## BP3238, Glycosyl transferase, Bordetella pertussis

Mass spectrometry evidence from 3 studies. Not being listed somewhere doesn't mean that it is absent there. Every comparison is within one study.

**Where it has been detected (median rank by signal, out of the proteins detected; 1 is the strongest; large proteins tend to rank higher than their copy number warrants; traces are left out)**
* cultured cells	#640 of 1500 (3 studies, 560 to 830)

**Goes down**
* Bordetella pertussis Tohama I cultured in Steiner-Scholte medium | hfq deletion vs wild type, both in iron-depleted medium | 17× (n=4)
* Bordetella pertussis Tohama I cultured in Steiner-Scholte medium | iron-depleted vs iron-replete medium, hfq mutant | 19× (n=4)